== PLEOSDRAFT_1054608 (Glutaredoxin domain-containing protein), Pleurotus ostreatus ==

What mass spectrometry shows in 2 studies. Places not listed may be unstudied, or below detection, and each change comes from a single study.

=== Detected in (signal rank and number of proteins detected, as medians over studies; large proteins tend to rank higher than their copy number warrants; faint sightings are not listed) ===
- cultured cells | no. 450 of 3500 (2 studies, 190 to 720)

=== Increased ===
- Pleurotus ostreatus mycelium grown in submerged culture; xylose only vs glucose only as carbon source: 4.3x (n=2)
- Pleurotus ostreatus mycelium grown in submerged culture; 30% glucose/70% xylose vs glucose only as carbon source: 1.6x (n=2)